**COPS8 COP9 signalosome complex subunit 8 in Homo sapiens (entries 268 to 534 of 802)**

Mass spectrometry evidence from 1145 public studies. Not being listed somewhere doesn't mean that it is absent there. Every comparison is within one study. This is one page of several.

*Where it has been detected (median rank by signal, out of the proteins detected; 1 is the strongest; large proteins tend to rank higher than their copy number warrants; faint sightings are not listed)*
* cardiac fibroblasts: rank 1600 of 3900 (1 study)
* SK-N-SH cells (Homo sapiens with West Nile virus): rank 1400 of 3200 (1 study)
* RC-K8 cells: rank 2200 of 7800 (1 study)
* hepatocyte-like cells: rank 1500 of 3300 (1 study)
* BJ-5ta cells: rank 2000 of 6400 (1 study)
* JSQ-3 cells: rank 1500 of 3300 (1 study)
* A375 cells: rank 2000 of 6000 (13 studies, middle half 1500 to 2600)
* LN-229 cells: rank 1400 of 2900 (1 study)
* WM239A cells: rank 2200 of 7200 (1 study)
* SK-N-SH cells: rank 1500 of 3300 (1 study)
* iPSC-derived astrocytes: rank 2100 of 6900 (3 studies, 1100 to 3900)
* iPSC-derived neural stem cells (Homo sapiens with Zika virus): rank 990 of 1500 (1 study)
* left atrial appendage: rank 1200 of 2200 (1 study)
* liver sinusoidal endothelial cells: rank 2100 of 6800 (1 study)
* temporal cortex: rank 1800 of 4800 (2 studies, 1600 to 1900)
* monocyte-derived mature dendritic cells (Homo sapiens with Human alphaherpesvirus 2): rank 1600 of 3900 (1 study)
* bone marrow mesenchymal progenitor cells: rank 1500 of 3500 (1 study)
* T47D cells: rank 1800 of 4800 (7 studies, 990 to 3200)
* PEER cells: rank 1500 of 3400 (1 study)
* cerebral cortex: rank 1900 of 5500 (5 studies, 1100 to 2800)
* oocytes: rank 1100 of 1900 (1 study)
* HFF-1 cells (Homo sapiens with Human betaherpesvirus 5): rank 1800 of 5100 (1 study)
* pancreatic islets: rank 1900 of 5200 (2 studies, 1800 to 1900)
* iPS cells: rank 1700 of 4300 (3 studies, 1500 to 2600)
* olfactory bulb: rank 1400 of 2700 (1 study)
* OECM-1 cells: rank 2100 of 6700 (1 study)
* NCI-H23 cells: rank 1900 of 5400 (2 studies, 1400 to 2500)
* SK-OV-3 cells: rank 1600 of 3900 (5 studies, 800 to 2800)
* MFM223 and MDA-MB-231 cells: rank 2200 of 6900 (1 study)
* HCT116 cells: rank 1900 of 5300 (31 studies, middle half 1500 to 2100)
* MDA-MB-231-LM2 cells: rank 1900 of 5600 (1 study)
* platelets: rank 1500 of 3300 (6 studies, 840 to 2000)
* premotor cortex: rank 1600 of 3700 (1 study)
* olfactory neuroepithelial cells: rank 1400 of 2900 (1 study)
* hippocampus: rank 1700 of 4200 (3 studies, 1300 to 3100)
* A549 cells (Homo sapiens with Severe acute respiratory syndrome coronavirus 2): rank 1700 of 4100 (4 studies, 1000 to 3300)
* HPB-ALL cells: rank 1500 of 3200 (1 study)
* RCC4 cells: rank 2100 of 6300 (1 study)
* iPSC-derived neural stem cells (Homo sapiens with Dengue virus): rank 1000 of 1500 (1 study)
* skeletal muscle fibers: rank 1200 of 2200 (5 studies, 720 to 1900)
* LM3 cells: rank 1900 of 5300 (1 study)
* bone marrow mesenchymal stem cells: rank 1700 of 4000 (3 studies, 750 to 4100)
* SUM159PT cells: rank 2000 of 5600 (4 studies, 1400 to 3400)
* CCRF-CEM cells: rank 1600 of 3600 (1 study)
* MCF10A cells: rank 1800 of 4500 (10 studies, middle half 1500 to 2000)
* SK-N-SH cells (Homo sapiens with Japanese encephalitis virus): rank 1500 of 3200 (1 study)
* anterior lens capsule: rank 2000 of 5500 (1 study)
* DKFZ-BT66 cells: rank 2000 of 5700 (1 study)
* KARPAS-45 cells: rank 1500 of 3400 (1 study)
* colon organoids: rank 2300 of 7500 (1 study)
* TIG-3 cells: rank 2200 of 6700 (1 study)
* RKO cells: rank 2100 of 5900 (5 studies, 1400 to 3500)
* CD8+ T cells: rank 1400 of 2800 (2 studies, 1300 to 1500)
* triple-negative breast cancer cells: rank 1300 of 2300 (1 study)
* MDA-MB-231 cells: rank 1800 of 4700 (31 studies, middle half 1400 to 2600)
* HK-2 cells (Homo sapiens with Severe acute respiratory syndrome coronavirus 2): rank 1800 of 4300 (1 study)
* SW620 cells: rank 1900 of 5000 (6 studies, 1000 to 3800)
* LOUCY cells: rank 1600 of 3600 (1 study)
* thyroid: rank 1200 of 1900 (1 study)
* diffuse intrinsic pontine glioma cells: rank 1400 of 2600 (1 study)
* CD4+CCR6+ T cells: rank 1900 of 5000 (1 study)
* chronic lymphocytic leukemia cells: rank 1700 of 3800 (3 studies, 1200 to 1700)
* skin tumor: rank 2200 of 6500 (1 study)
* breast: rank 2100 of 5900 (3 studies, 1800 to 3600)
* testis: rank 1700 of 3900 (2 studies, 1200 to 2200)
* skin: rank 1800 of 4200 (6 studies, 850 to 3200)
* right ventricle myocardium: rank 1400 of 2600 (1 study)
* myoblasts: rank 1400 of 2700 (2 studies, 1200 to 1700)
* HSB-2 cells: rank 1600 of 3300 (1 study)
* NB4 cells: rank 1900 of 4900 (2 studies, 1600 to 2300)
* cerebellum: rank 1600 of 3500 (4 studies, 930 to 2100)
* amygdala: rank 1100 of 1700 (1 study)
* embryonic stem cells: rank 2300 of 7100 (6 studies, 1000 to 4500)
* bone marrow reticulocytes: rank 1100 of 1700 (1 study)
* Tig120 fibroblasts: rank 1600 of 3500 (1 study)
* OV81.2 cells: rank 2300 of 7200 (1 study)
* ES-2 cells: rank 1900 of 4800 (1 study)
* podocytes: rank 1400 of 2400 (1 study)
* mature monocyte-derived dendritic cells (Homo sapiens with human herpesvirus 1): rank 1700 of 3800 (1 study)
* sperm: rank 1800 of 4000 (5 studies, 730 to 2600)
* NB1 cells: rank 2500 of 8300 (2 studies, 1200 to 3900)
* rectal cancer: rank 1800 of 4000 (1 study)
* peripheral blood leukocytes: rank 1800 of 4100 (1 study)
* AML blasts: rank 2100 of 5800 (2 studies, 2000 to 2200)
* tumor: rank 2200 of 6200 (1 study)
* T cells: rank 1600 of 3300 (4 studies, 720 to 2200)
* parietal cortex: rank 1700 of 3700 (1 study)
* blood platelets: rank 1700 of 3700 (2 studies, 1300 to 2100)
* WM-266-4 cells: rank 1400 of 2500 (1 study)
* Ewing sarcoma xenograft tumors (Homo sapiens with Mus musculus): rank 2100 of 5600 (1 study)
* granulosa cells: rank 1900 of 4600 (3 studies, 1200 to 2100)
* DLD-1 cells: rank 1800 of 4200 (8 studies, middle half 1600 to 2300)
* skin fibroblasts: rank 1800 of 4100 (8 studies, middle half 1400 to 2000)
* HFFF-TERT fibroblasts (Homo sapiens with Human betaherpesvirus 5): rank 2500 of 7800 (1 study)
* white matter: rank 1700 of 3600 (3 studies, 1100 to 2400)
* MOLT-4 cells: rank 2100 of 5600 (2 studies, 1500 to 2800)
* IMR-32 cells: rank 1600 of 3200 (1 study)
* LNCaP-abl cells: rank 1200 of 1900 (1 study)
* keratinocytes: rank 1800 of 4100 (6 studies, 1300 to 2500)
* HepAD38 cells: rank 1900 of 4400 (1 study)
* Huh7 cells (Homo sapiens with MERS coronavirus): rank 2400 of 6900 (1 study)
* mitral valve: rank 1600 of 3000 (1 study)
* tumor interstitial fluid: rank 1400 of 2200 (1 study)
* internal thoracic artery endothelial cells: rank 1600 of 3000 (1 study)
* kidney tubules: rank 2000 of 5000 (1 study)
* PeTa cells: rank 1700 of 3700 (1 study)
* mature monocyte-derived dendritic cells: rank 1800 of 3800 (1 study)
* AsPC-1 cells: rank 2100 of 5300 (2 studies, 1700 to 2500)
* HepG2 cells: rank 2200 of 6000 (20 studies, middle half 1800 to 2400)
* UMRC-2 cells: rank 1400 of 2400 (1 study)
* monocyte-derived mature dendritic cells (Homo sapiens with Human alphaherpesvirus 1): rank 1800 of 3900 (1 study)
* iPSC-derived podocytes: rank 1700 of 3400 (1 study)
* pancreatic cancer cells: rank 2300 of 6300 (3 studies, 900 to 3900)
* LS180 cells: rank 3000 of 11000 (1 study)
* liver metastasis: rank 2400 of 7000 (1 study)
* foreskin fibroblasts: rank 1600 of 3000 (3 studies, 1200 to 2200)
* MOLT-16 cells: rank 1700 of 3400 (1 study)
* dermal microvascular endothelial cells: rank 2400 of 6700 (2 studies, 2200 to 2600)
* 2102Ep cells: rank 1700 of 3200 (1 study)
* U-87 MG cells: rank 2500 of 7400 (3 studies, 1000 to 2900)
* myoblasts (Homo sapiens with Zika virus): rank 1700 of 3300 (1 study)
* bronchoalveolar lavage fluid: rank 2000 of 4600 (1 study)
* temporal lobe: rank 1800 of 3800 (1 study)
* primary hepatocytes: rank 2200 of 5400 (2 studies, 1800 to 2500)
* HFFF2 cells (Homo sapiens with Human betaherpesvirus 5): rank 2400 of 6800 (1 study)
* THP-1 cells: rank 2100 of 5100 (13 studies, middle half 1500 to 2400)
* MEG-01 cells: rank 2500 of 7300 (2 studies, 1600 to 3500)
* MDA-MB-468 cells: rank 2200 of 5600 (5 studies, 1500 to 3000)
* ALL-SIL cells: rank 1700 of 3300 (1 study)
* lymphoblastoid cells: rank 1800 of 3600 (2 studies, 1300 to 2200)
* PC-3 and PC-3M cells: rank 1500 of 2600 (1 study)
* pancreas: rank 2000 of 4500 (5 studies, 1600 to 2800)
* glioblastoma stem cells: rank 1700 of 3400 (1 study)
* fibroblasts (Homo sapiens with human cytomegalovirus): rank 2400 of 6600 (1 study)
* AML cells: rank 2300 of 5800 (4 studies, 1100 to 2900)
* stem cell-derived islets: rank 2000 of 4700 (1 study)
* RPTEC/TERT1 cells: rank 1900 of 4000 (1 study)
* brain: rank 2000 of 4700 (5 studies, 960 to 2700)
* HEL92.1.7 cells: rank 2300 of 5800 (1 study)
* adipose-derived stem cells: rank 1700 of 3100 (1 study)
* colorectal tumor: rank 2100 of 5100 (4 studies, 1800 to 3000)
* OE19 cells: rank 1700 of 3200 (1 study)
* monocytes: rank 1800 of 3400 (2 studies, 1500 to 2000)
* HFFF2 cells: rank 2400 of 6700 (1 study)
* K562 cells: rank 2300 of 5900 (19 studies, middle half 1800 to 2800)
* enteroids: rank 2400 of 6300 (1 study)
* MelJuSo cells: rank 2100 of 5000 (2 studies, 1900 to 2300)
* HFFF-TERT fibroblasts: rank 2500 of 6900 (2 studies, 1800 to 3200)
* monocyte-derived mature dendritic cells: rank 1900 of 3900 (1 study)
* A431/CCKBR cells: rank 1800 of 3500 (1 study)
* SW48 cells: rank 1800 of 3400 (1 study)
* LS174T cells: rank 2100 of 4700 (2 studies, 2000 to 2200)
* right atrial appendage: rank 1900 of 3900 (1 study)
* BT-20 cells: rank 2400 of 6000 (2 studies, 620 to 4100)
* NIH:OVCAR-3 cells: rank 2100 of 4900 (1 study)
* HFFF-TERT fibroblasts (Homo sapiens with Vaccinia virus): rank 2600 of 6900 (2 studies, 1800 to 3300)
* GP2d cells: rank 2400 of 6200 (1 study)
* differentiated neurons: rank 1700 of 3200 (1 study)
* Caki-1 cells: rank 1400 of 2200 (1 study)
* brown adipocytes: rank 1700 of 3100 (1 study)
* esophagus: rank 2400 of 5800 (3 studies, 1500 to 3200)
* kidney: rank 1900 of 3900 (5 studies, 1500 to 2700)
* SW1463 cells: rank 2900 of 8600 (1 study)
* N/TERT keratinocytes: rank 2100 of 4700 (1 study)
* peripheral blood mononuclear cells: rank 2400 of 6100 (4 studies, 2000 to 3800)
* conventional CD4+ T cells: rank 1700 of 3000 (1 study)
* peripheral blood leukemia cells: rank 2300 of 5600 (3 studies, 2000 to 2600)
* cortical organoids: rank 2200 of 4800 (5 studies, 620 to 2500)
* iPSC-derived endothelial cells: rank 2600 of 6700 (1 study)
* SK-HEP-1 cells: rank 1900 of 3600 (1 study)
* SNU-C5 cells (Homo sapiens with Escherichia coli): rank 3000 of 9100 (1 study)
* HK-2 cells: rank 2100 of 4600 (2 studies, 1400 to 2800)
* Ishikawa cells: rank 2000 of 3900 (1 study)
* adrenal gland: rank 2500 of 6300 (3 studies, 2300 to 3100)
* urothelial cells: rank 2700 of 7500 (1 study)
* ACHN cells: rank 1800 of 3400 (1 study)
* P12-ICHIKAWA cells: rank 1800 of 3300 (1 study)
* tear fluid: rank 1800 of 3100 (3 studies, 1600 to 1900)
* SNU-C5 cells: rank 2800 of 8000 (1 study)
* gastric cancer cell lines: rank 2700 of 7500 (1 study)
* OVCAR-3 cells: rank 2900 of 8700 (2 studies, 1900 to 4000)
* LM2 cells: rank 2700 of 7400 (1 study)
* cultured breast cell line: rank 2600 of 6900 (1 study)
* COR-L24 cells: rank 2900 of 8500 (1 study)
* cytotrophoblast progenitor cells: rank 1700 of 2900 (1 study)
* SK-N-BE(2) cells (Homo sapiens with Human alphaherpesvirus 3): rank 2400 of 5600 (1 study)
* thyroid gland: rank 2000 of 4100 (2 studies, 1900 to 2100)
* CD8+ T cell clones: rank 1700 of 2800 (1 study)
* naive T cells: rank 2300 of 5400 (1 study)
* hTERT-BJ-5ta fibroblasts: rank 1500 of 2300 (1 study)
* neural stem cell spheroids: rank 1600 of 2600 (1 study)
* urothelial cells (Homo sapiens with BK polyomavirus): rank 2800 of 7500 (1 study)
* stem cell-derived cardiomyocyte aggregates: rank 2000 of 4000 (1 study)
* colon mucosa: rank 1800 of 3300 (3 studies, 1700 to 2300)
* mesenchymal stem cells: rank 2500 of 6300 (3 studies, 2000 to 2900)
* monocyte-derived macrophages: rank 2400 of 5700 (6 studies, 1200 to 3500)
* SW1990 cells: rank 2700 of 7000 (1 study)
* DAOY cells: rank 2500 of 5900 (2 studies, 1500 to 3500)
* HFFF-TERT fibroblasts (Homo sapiens with human cytomegalovirus): rank 2400 of 5800 (1 study)
* occipital cortex: rank 2000 of 3800 (1 study)
* differentiated neural progenitor cells: rank 2500 of 5900 (1 study)
* SCaBER cells: rank 2400 of 5400 (1 study)
* NCI-H2030 cells: rank 2400 of 5600 (2 studies, 2400 to 2500)
* ECRF24 cells: rank 1900 of 3300 (1 study)
* Caco-2 cells: rank 2300 of 5200 (5 studies, 760 to 3600)
* Calu-3 cells (Homo sapiens with Severe acute respiratory syndrome coronavirus 2): rank 2800 of 7400 (4 studies, 990 to 3800)
* Huh-7 Lunet cells: rank 1700 of 2700 (1 study)
* OVSAHO cells: rank 2300 of 5000 (1 study)
* PNT1A cells: rank 2400 of 5300 (1 study)
* HSMM-C3 cells: rank 2100 of 4100 (1 study)
* medulla oblongata: rank 1800 of 2900 (1 study)
* WI-38 cells: rank 1700 of 2500 (1 study)
* Hs 578T cells: rank 2500 of 5600 (2 studies, 2200 to 2800)
* colorectal adenoma: rank 2600 of 6300 (2 studies, 1900 to 3400)
* intrahepatic cholangiocarcinoma cell lines: rank 1700 of 2700 (1 study)
* KM12 cells: rank 2700 of 6700 (1 study)
* SK-BR-3 cells: rank 2500 of 5600 (3 studies, 1200 to 3200)
* activated CD4+ T cells: rank 2000 of 3400 (1 study)
* myospheres: rank 1600 of 2500 (1 study)
* DU145 cells: rank 2600 of 6200 (2 studies, 1900 to 3300)
* CaOV3 cells: rank 2400 of 5000 (1 study)
* prostate: rank 1700 of 2500 (3 studies, 1500 to 3100)
* 293T cells: rank 2500 of 5400 (2 studies, 1600 to 3300)
* MRC-5 cells: rank 2600 of 5900 (1 study)
* spleen: rank 1900 of 3200 (1 study)
* TT cells: rank 3000 of 8100 (1 study)
* OCI-AML5 cells: rank 2600 of 5900 (1 study)
* stratum corneum: rank 2000 of 3500 (1 study)
* memory T cells: rank 2500 of 5500 (1 study)
* HaCaT cells (Homo sapiens with Human alphaherpesvirus 1): rank 2700 of 6600 (1 study)
* MCF7-TR cells: rank 1900 of 3100 (1 study)
* AGS cells: rank 2500 of 5300 (3 studies, 1800 to 2600)
* WaGa cells (Homo sapiens with Merkel cell polyomavirus): rank 2200 of 4200 (1 study)
* bronchial epithelial cells (Homo sapiens with Severe acute respiratory syndrome-related coronavirus): rank 2500 of 5400 (1 study)
* left ventricle myocardium: rank 1800 of 2700 (1 study)
* UT-7 cells: rank 2600 of 5900 (1 study)
* THP-1 cells (Homo sapiens with Mycobacterium marinum): rank 1900 of 3100 (1 study)
* Calu-3 cells: rank 2900 of 7400 (2 studies, 1800 to 4100)
* GAMG cells: rank 2900 of 7000 (2 studies, 2200 to 3500)
* iPSC-derived neural cells: rank 3100 of 8300 (1 study)
* A-498 cells: rank 2500 of 5300 (2 studies, 1900 to 3100)
* adrenal medulla: rank 1700 of 2400 (1 study)
* ACH-3P cells: rank 1700 of 2600 (1 study)
* H4 cells: rank 2500 of 5100 (1 study)
* MRC-5 cells (Homo sapiens with Simian adenovirus Y25 with Severe acute respiratory syndrome coronavirus 2): rank 2600 of 5900 (1 study)
* renal proximal tubular epithelial cells: rank 3000 of 7500 (1 study)
* SNU-423 cells: rank 2800 of 6600 (1 study)
* femoral artery: rank 2100 of 3600 (1 study)
* intestinal organoid monolayers (Homo sapiens with microbial community): rank 2700 of 6300 (1 study)
* peripheral blood AML blasts: rank 2600 of 5500 (1 study)
* CD34+ bone marrow cells: rank 2200 of 4100 (1 study)
* A549 cells (Homo sapiens with Simian adenovirus Y25 with Severe acute respiratory syndrome coronavirus 2): rank 2800 of 6400 (1 study)
* renal proximal tubular epithelial cells (Homo sapiens with BK polyomavirus): rank 3000 of 7500 (1 study)
* thymus: rank 1900 of 3100 (1 study)
* A549 cells (Homo sapiens with Human adenovirus C serotype 5): rank 2600 of 5600 (1 study)
* KURAMOCHI cells: rank 2500 of 5100 (1 study)
* OCI-AML2 cells: rank 2500 of 5200 (2 studies, 2300 to 2800)
* UM-UC-3 cells: rank 2200 of 4100 (2 studies, 1500 to 3000)
* nasal epithelium ALI culture (Homo sapiens with Severe acute respiratory syndrome coronavirus 2): rank 2300 of 4300 (1 study)
* adipocytes: rank 2100 of 3700 (2 studies, 1500 to 2700)
* THP-1 macrophages: rank 2500 of 4900 (7 studies, 1900 to 4700)
* bronchial epithelial cells: rank 2600 of 5500 (1 study)
* regulatory T cells: rank 2000 of 3100 (1 study)
* nasal epithelium ALI culture: rank 2300 of 4300 (1 study)
* right atrium: rank 2600 of 5200 (2 studies, 1900 to 3200)
* blood neutrophils: rank 2200 of 4000 (5 studies, 1900 to 3100)
* kidney tubulointerstitium: rank 2900 of 6800 (1 study)